Title: Oxohexanoic acid

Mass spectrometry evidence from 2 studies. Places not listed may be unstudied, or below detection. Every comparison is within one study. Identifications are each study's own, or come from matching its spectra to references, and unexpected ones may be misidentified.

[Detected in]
- larva (Danio rerio): 1 study
- glioma stem cells (Homo sapiens): 1 study

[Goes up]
- ndufs2-/- vs wild type [whole 7-day-old zebrafish larvae]: 6.1-fold (n=3)